## Human plasma proteins during ad libitum refeeding compared with severe caloric restriction

Healthy young men first ate about 10% of their energy requirement for two days and were then offered large buffet meals and snacks to eat freely until comfortably full for two days. Fasting morning plasma from the two refeeding days is compared with that from the two restriction days in the same men. Proteins were measured in undepleted plasma by data-independent mass spectrometry.

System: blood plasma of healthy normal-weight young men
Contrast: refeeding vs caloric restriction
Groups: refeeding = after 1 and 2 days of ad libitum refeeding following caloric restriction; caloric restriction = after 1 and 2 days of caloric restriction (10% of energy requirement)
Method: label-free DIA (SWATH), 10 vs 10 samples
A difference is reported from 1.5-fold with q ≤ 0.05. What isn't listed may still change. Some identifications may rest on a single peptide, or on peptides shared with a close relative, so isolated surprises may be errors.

Of 275 proteins tested, 2 were higher and none lower in “refeeding” than in “caloric restriction”.

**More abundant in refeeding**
APOA4; 2.8x, 10/10 agree, q=8e-09
APOC1; 2.7x, 10/10 agree, q=4e-05

Apolipoprotein A-IV and apolipoprotein C-I rise, each by almost three-fold, reversing their fall during restriction. Apolipoprotein A-IV is made mainly by the intestine during fat absorption, so its recovery fits the return of abundant dietary fat.